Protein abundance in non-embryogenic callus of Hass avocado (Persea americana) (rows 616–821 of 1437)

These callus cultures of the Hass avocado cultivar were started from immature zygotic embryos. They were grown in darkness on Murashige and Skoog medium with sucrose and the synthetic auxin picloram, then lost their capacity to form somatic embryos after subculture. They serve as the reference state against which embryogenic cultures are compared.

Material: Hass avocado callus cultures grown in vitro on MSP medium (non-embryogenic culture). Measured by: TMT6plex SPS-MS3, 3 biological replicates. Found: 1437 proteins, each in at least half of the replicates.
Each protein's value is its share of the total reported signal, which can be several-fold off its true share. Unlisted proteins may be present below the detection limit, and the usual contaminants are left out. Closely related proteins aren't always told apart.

| id | protein | share (%) |
| --- | --- | --- |
| PA10007087_Hass | decapping 5 | 0.043 |
| drymUN009079 | INVOLVED IN: protein processing | 0.043 |
| DryUN10308 | unknown protein | 0.042 |
| AnLuUN060862 | unknown protein | 0.042 |
| PA10019334 | tryptophan synthase alpha chain | 0.042 |
| PA10012732 | thioredoxin O1 | 0.042 |
| hassUN013106 | RNA-binding (RRM/RBD/RNP motifs) family protein | 0.042 |
| drymUN033288 | Peptidyl-tRNA hydrolase II (PTH2) family protein | 0.042 |
| hassUN006541 | ATP citrate lyase subunit B 2 | 0.042 |
| DryUN07631 | P-loop containing nucleoside triphosphate hydrolases superfamily protein | 0.042 |
| PA10000702 | ARM repeat superfamily protein | 0.042 |
| PA10001035 | Ribosomal protein S7e family protein | 0.042 |
| PA10024009_Hass | DEK domain-containing chromatin associated protein | 0.042 |
| FuEuUN015737 | Protein of unknown function, DUF642 | 0.042 |
| PA10007035 |  | 0.041 |
| AnLuUN028869 | DNA repair ATPase-related | 0.041 |
| DryUN24433 | Ribosomal protein S19 family protein | 0.041 |
| hassUN007825 | tetraticopeptide domain-containing thioredoxin | 0.041 |
| DryUN12331 | O-methyltransferase 1 | 0.041 |
| FuEuUN005791 | methionine--tRNA ligase, putative / methionyl-tRNA synthetase, putative / MetRS, putative | 0.041 |
| drymUN018768 | DNA-binding storekeeper protein-related transcriptional regulator | 0.041 |
| AnLuUN018028 | SRP72 RNA-binding domain | 0.041 |
| AnLuUN010137 | plastidic GLC translocator | 0.041 |
| AnLuUN027984 | PDI-like 5-2 | 0.041 |
| SusUN015502 | translation initiation factor 3 subunit H1 | 0.04 |
| hassUN008285 | Pyridoxal phosphate (PLP)-dependent transferases superfamily protein | 0.04 |
| PA10007468_Hass | NAD(P)-binding Rossmann-fold superfamily protein | 0.04 |
| AnLuUN079294 | glutathione S-transferase TAU 8 | 0.04 |
| drymUN026563 | alpha/beta-Hydrolases superfamily protein | 0.04 |
| drymUN032433 | selenium binding | 0.04 |
| AnLuUN030090 | NAD(P)-binding Rossmann-fold superfamily protein | 0.04 |
| FuEuUN018746 | Formyl transferase | 0.04 |
| FuEuUN013315 | NAD(P)-binding Rossmann-fold superfamily protein | 0.04 |
| SusUN007565 | RNA-binding (RRM/RBD/RNP motifs) family protein | 0.04 |
| PA10024310_Hass | purine biosynthesis 4 | 0.04 |
| hassUN007660 | Pyridoxal-5'-phosphate-dependent enzyme family protein | 0.04 |
| TolUN007980 | formate dehydrogenase | 0.04 |
| drymUN005155 | Peptide-N4-(N-acetyl-beta-glucosaminyl)asparagine amidase A protein | 0.04 |
| drymUN002040 | S-adenosyl-L-methionine-dependent methyltransferases superfamily protein | 0.039 |
| drymUN017889 | cyclophilin 20-2 | 0.039 |
| AnLuUN080190 | MLP-like protein 423 | 0.039 |
| AnLuUN008985 | Ribosomal protein S5/Elongation factor G/III/V family protein | 0.039 |
| FuEuUN007984 | D-aminoacid aminotransferase-like PLP-dependent enzymes superfamily protein | 0.039 |
| DryUN23609 | Small nuclear ribonucleoprotein family protein | 0.039 |
| hassUN002109 | staurosporin and temperature sensitive 3-like A | 0.039 |
| drymUN006720 | Heat shock protein 70 (Hsp 70) family protein | 0.039 |
| drymUN027082 | copper/zinc superoxide dismutase 2 | 0.038 |
| drymUN004166 | staurosporin and temperature sensitive 3-like b | 0.038 |
| hassUN006698 | plastidial pyruvate kinase 3 | 0.038 |
| AnLuUN020001 | DNAJ heat shock N-terminal domain-containing protein | 0.038 |
| drymUN026282 | nucleotide-rhamnose synthase/epimerase-reductase | 0.038 |
| DryUN33813 | pyrophosphorylase 1 | 0.038 |
| PA10003785_Hass | ascorbate peroxidase 3 | 0.038 |
| FuEuUN019486 | RAB homolog 1 | 0.038 |
| FuEuUN032879 | acyl carrier protein 2 | 0.038 |
| PA10019826 | DEK domain-containing chromatin associated protein | 0.037 |
| DryUN27351 | nucleosome assembly protein 1 | 0.037 |
| AnLuUN000853 | C2 calcium/lipid-binding plant phosphoribosyltransferase family protein | 0.037 |
| DryUN05176 | 3-ketoacyl-acyl carrier protein synthase III | 0.037 |
| drymUN008074 | RNAhelicase-like 8 | 0.037 |
| SusUN018282 | cystatin B | 0.037 |
| drymUN007757 | Pyruvate kinase family protein | 0.037 |
| AnLuUN021080 | Peptidase family M48 family protein | 0.037 |
| TolUN011281 | glutamine-rich protein 23 | 0.037 |
| hassUN023342 | alpha-galactosidase 1 | 0.037 |
| TolUN026648 | indole-3-butyric acid response 1 | 0.037 |
| DryUN12679 | Aldolase superfamily protein | 0.037 |
| AnLuUN013327 | DNA GYRASE A | 0.037 |
| FuEuUN021182 | Calcium-dependent phosphotriesterase superfamily protein | 0.037 |
| DryUN34626 | Protein of unknown function, DUF538 | 0.036 |
| DryUN25266 | Mov34/MPN/PAD-1 family protein | 0.036 |
| TolUN009432 | RNA-binding (RRM/RBD/RNP motifs) family protein | 0.036 |
| drymUN032087 | Ribosomal protein L1p/L10e family | 0.036 |
| hassUN001507 | dynamin-related protein 3A | 0.036 |
| TolUN007469 | Zn-dependent exopeptidases superfamily protein | 0.036 |
| DryUN36317 | ubiquitin-conjugating enzyme 36 | 0.036 |
| UN056474_Accession02 | Thioredoxin superfamily protein | 0.036 |
| UN44902_Drymifolia | Single hybrid motif superfamily protein | 0.036 |
| hassUN000870 | ARM repeat superfamily protein | 0.036 |
| drymUN015906 | secretory carrier 3 | 0.036 |
| hassUN012729 | flavanone 3-hydroxylase | 0.036 |
| AnLuUN005889 | Adaptor protein complex AP-1, gamma subunit | 0.036 |
| PA10004724_Hass | eukaryotic translation initiation factor 2 beta subunit | 0.036 |
| DryUN15222 | Adenine nucleotide alpha hydrolases-like superfamily protein | 0.036 |
| hassUN005909 | Tetratricopeptide repeat (TPR)-like superfamily protein | 0.035 |
| AnLuUN028772 | Fumarylacetoacetate (FAA) hydrolase family | 0.035 |
| AnLuUN103515 |  | 0.035 |
| drymUN053266 | Zinc-binding ribosomal protein family protein | 0.035 |
| drymUN007994 | sulfoquinovosyldiacylglycerol 1 | 0.035 |
| DryUN03189 | cyclin-dependent kinase C | 0.035 |
| hassUN023265 | S-adenosyl-L-methionine-dependent methyltransferases superfamily protein | 0.035 |
| AnLuUN037804 | Ribosomal L27e protein family | 0.035 |
| hassUN000783 | exportin 1A | 0.035 |
| PA10011242_Hass | Glycosyl transferase, family 35 | 0.035 |
| DryUN26746 | Ribosomal protein L23/L15e family protein | 0.034 |
| drymUN020500 | Succinyl-CoA ligase, alpha subunit | 0.034 |
| SusUN098405 | Protein of unknown function, DUF538 | 0.034 |
| TolUN006094 | acyl-activating enzyme 7 | 0.034 |
| AnLuUN087181 | Signal peptidase subunit | 0.034 |
| DryUN27845 | GroES-like family protein | 0.034 |
| FuEuUN005148 | alpha/beta-Hydrolases superfamily protein | 0.034 |
| AnLuUN006965 | lon protease 1 | 0.034 |
| SusUN203683 | eukaryotic elongation factor 5A-3 | 0.034 |
| AnLuUN004589 | subtilase 1.3 | 0.034 |
| FuEuUN007229 | Actin-like ATPase superfamily protein | 0.034 |
| PA10002005 | Translation protein SH3-like family protein | 0.034 |
| AnLuUN070384 | Ribosomal protein L7Ae/L30e/S12e/Gadd45 family protein | 0.034 |
| DryUN12923 | Tic22-like family protein | 0.034 |
| drymUN007947 | cell elongation protein / DWARF1 / DIMINUTO (DIM) | 0.034 |
| UN026664_Accession02 | RAN binding protein 1 | 0.034 |
| AnLuUN017648 | ARP protein (REF) | 0.034 |
| drymUN012901 | fumarylacetoacetase, putative | 0.033 |
| AnLuUN028898 | vacuolar ATP synthase subunit H family protein | 0.033 |
| drymUN023341 | Aldolase-type TIM barrel family protein | 0.033 |
| AnLuUN007625 | glycoside hydrolase family 2 protein | 0.033 |
| drymUN007597 | NAD-dependent malic enzyme 1 | 0.033 |
| TolUN023854 | Cyclophilin-like peptidyl-prolyl cis-trans isomerase family protein | 0.033 |
| DryUN11548 | O-acetylserine (thiol) lyase B | 0.033 |
| AnLuUN016406 | MIRO-related GTP-ase 1 | 0.033 |
| AnLuUN000929 | multidrug resistance-associated protein 2 | 0.033 |
| DryUN03610 | enolase 1 | 0.033 |
| TolUN017355 | RAB GTPase homolog G3F | 0.033 |
| drymUN002785 | exocyst complex component sec10 | 0.032 |
| UN00007_Drymifolia |  | 0.032 |
| hassUN055987 | ribosomal protein S27 | 0.032 |
| drymUN003642 | cullin 1 | 0.032 |
| FuEuUN020192 | general regulatory factor 7 | 0.032 |
| AnLuUN028663 | aldehyde dehydrogenase 2C4 | 0.032 |
| hassUN020346 | 31-kDa RNA binding protein | 0.032 |
| DryUN10903 | small nuclear ribonucleoprotein associated protein B | 0.032 |
| hassUN003682 | Trimeric LpxA-like enzyme | 0.032 |
| TolUN018929 | GTP-binding protein-related | 0.032 |
| DryUN19613 | Ribosomal protein S24e family protein | 0.032 |
| AnLuUN027701 | Hyaluronan / mRNA binding family | 0.032 |
| SusUN047293 | DNA-binding enhancer protein-related | 0.031 |
| FuEuUN033594 | related to ubiquitin 1 | 0.031 |
| hassUN007301 | glutamate-cysteine ligase | 0.031 |
| hassUN005671 | dehydratase family | 0.031 |
| DryUN09980 | S-methyl-5-thioribose kinase | 0.031 |
| DryUN22164 | NAD(P)-binding Rossmann-fold superfamily protein | 0.031 |
| AnLuUN001114 | Apoptosis inhibitory protein 5 (API5) | 0.031 |
| SusUN020751 | peptidyl-prolyl cis-trans isomerase / cyclophilin-40 (CYP40) / rotamase | 0.031 |
| drymUN015957 | Proteasome component (PCI) domain protein | 0.031 |
| DryUN20804 | NAD(P)-binding Rossmann-fold superfamily protein | 0.031 |
| drymUN026748 | cytochrome C oxidase 6B | 0.031 |
| SusUN025530 | RNA-binding (RRM/RBD/RNP motifs) family protein | 0.031 |
| drymUN026113 | synaptobrevin-related protein 1 | 0.031 |
| AnLuUN093145 | Ribosomal protein L35Ae family protein | 0.031 |
| hassUN005771 | chloroplast heat shock protein 70-1 | 0.031 |
| drymUN002662 | Inorganic H pyrophosphatase family protein | 0.031 |
| hassUN000056 | NAD-dependent malic enzyme 2 | 0.031 |
| DryUN09596 | Aha1 domain-containing protein | 0.03 |
| drymUN012324 | succinate dehydrogenase 5 | 0.03 |
| AnLuUN027035 | calcium-dependent protein kinase 6 | 0.03 |
| PA10004192 | branched-chain amino acid aminotransferase 5 / branched-chain amino acid transaminase 5 (BCAT5) | 0.03 |
| DryUN04123 | eukaryotic release factor 1-3 | 0.03 |
| drymUN009433 | plastid transcriptionally active 17 | 0.03 |
| FuEuUN026614 | vacuolar membrane ATPase 10 | 0.03 |
| AnLuUN022349 | proline-rich spliceosome-associated (PSP) family protein | 0.03 |
| AnLuUN037082 | eukaryotic translation initiation factor 2 gamma subunit | 0.03 |
| FuEuUN006405 | asparagine synthetase 3 | 0.03 |
| drymUN006097 | Glycosyl hydrolase family protein | 0.03 |
| FuEuUN027068 | cytochrome B5 isoform E | 0.03 |
| drymUN001477 | Guanylate-binding family protein | 0.03 |
| UN07256_Drymifolia | Cytochrome P450 superfamily protein | 0.03 |
| PA10006175 | glutathione S-transferase PHI 9 | 0.029 |
| UN012917_Accession01 | pyrimidine 1 | 0.029 |
| hassUN011854 | glucose-6-phosphate dehydrogenase 6 | 0.029 |
| FuEuUN017752 | 2-oxoglutarate (2OG) and Fe(II)-dependent oxygenase superfamily protein | 0.029 |
| drymUN001101 | DegP protease 7 | 0.029 |
| AnLuUN027010 | tubulin alpha-5 | 0.029 |
| DryUN00070 | splicing factor, putative | 0.029 |
| AnLuUN072392 | syntaxin of plants 71 | 0.029 |
| UN21090_Drymifolia | copper/zinc superoxide dismutase 1 | 0.029 |
| PA10024816 | Argonaute family protein | 0.029 |
| drymUN037012 | Kunitz family trypsin and protease inhibitor protein | 0.029 |
| drymUN022975 | Peroxidase superfamily protein | 0.029 |
| FuEuUN009517 | NADH dehydrogenase subunit 9 | 0.029 |
| DryUN03616 | Translation elongation factor EF1A/initiation factor IF2gamma family protein | 0.029 |
| drymUN027486 | NAD(P)-binding Rossmann-fold superfamily protein | 0.029 |
| AnLuUN028241 | Transducin/WD40 repeat-like superfamily protein | 0.029 |
| TolUN012490 | SEC12P-like 2 protein | 0.029 |
| drymUN009528 | AICARFT/IMPCHase bienzyme family protein | 0.028 |
| PA10036322_Hass | Galactose oxidase/kelch repeat superfamily protein | 0.028 |
| FuEuUN011951 | myo-inositol-1-phosphate synthase 2 | 0.028 |
| AnLuUN001265 | glutamate synthase 1 | 0.028 |
| AnLuUN012495 | signal recognition particle-related / SRP-related | 0.028 |
| AnLuUN035495 | B-S glucosidase 44 | 0.028 |
| DryUN25238 | eukaryotic elongation factor 5A-1 | 0.028 |
| AnLuUN039666 | PDI-like 1-2 | 0.028 |
| FuEuUN030709 | unknown protein | 0.028 |
| DryUN06190 | Peptidase M20/M25/M40 family protein | 0.028 |
| PA10027886 | ARM repeat superfamily protein | 0.028 |
| hassUN012719 | NAD(P)-binding Rossmann-fold superfamily protein | 0.028 |
| drymUN028646 | ribosomal protein S6 | 0.028 |
| SusUN010807 | GTP binding Elongation factor Tu family protein | 0.028 |
| TolUN042450 | arginine/serine-rich 45 | 0.028 |
| DryUN40895 | microsomal glutathione s-transferase, putative | 0.028 |
| drymUN009400 | ARM repeat superfamily protein | 0.028 |
| drymUN007758 | PDI-like 1-6 | 0.028 |
| drymUN030759 | Peptidase S24/S26A/S26B/S26C family protein | 0.028 |
| AnLuUN023407 | purple acid phosphatase 26 | 0.028 |
| TolUN010648 | Phosphoenolpyruvate carboxylase family protein | 0.028 |
| TolUN000274 | tetratricopeptide repeat (TPR)-containing protein | 0.028 |
| AnLuUN000613 | Protein of unknown function (DUF810) | 0.028 |
| AnLuUN006477 | Cytokine-induced anti-apoptosis inhibitor 1, Fe-S biogenesis | 0.027 |